SPATA7 (Spermatogenesis-associated protein 7), Homo sapiens

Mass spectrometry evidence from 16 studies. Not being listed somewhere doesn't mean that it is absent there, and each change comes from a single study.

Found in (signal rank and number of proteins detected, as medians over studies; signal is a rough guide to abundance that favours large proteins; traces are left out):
blastocyst | #440 of 5800 (1 study)
2-cell embryo | #1400 of 6100 (1 study)
germinal vesicle oocytes | #1600 of 6000 (1 study)
oocytes | #1200 of 1900 (1 study)
sperm | #2300 of 5000 (4 studies, 1700 to 2600)
testis | #3400 of 5700 (1 study)
SH-SY5Y cells | #4500 of 9500 (2 studies, 2900 to 6100)

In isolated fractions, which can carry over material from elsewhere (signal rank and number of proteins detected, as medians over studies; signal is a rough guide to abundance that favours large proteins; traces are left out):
SUM159PT cells, lipid droplets | #99 of 620 (1 study)
THP-1 macrophages, lipid droplets | #220 of 1600 (1 study)

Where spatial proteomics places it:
cytosol, including cytoskeleton | HCC827 cells, NCI-H322 cells
nucleus (UniProt gives cytoplasm and cytoskeleton) | HEK293 cells

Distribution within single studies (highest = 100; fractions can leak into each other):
BT-549 cells 100, HCC1569 cells 59, HCC1954 cells 56, HCC1187 cells 51, down to HCC70 cells 35
SUM185PE cells 100, BT-549 cells 95, HCC1937 cells 67, MDA-MB-231 cells 61, down to HCC2157 cells 50

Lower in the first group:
human hiPSC-derived Ngn2-induced neurons vs human hiPSCs | Ngn2-induced neurons (18 days) vs hiPSCs | 2.5x (n=2)

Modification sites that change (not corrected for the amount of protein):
S194 phosphorylation (Q9P0W8): human hepatocellular carcinoma cells, phosphopeptide-enriched | glucagon vs vehicle | quantified only in glucagon (n=4)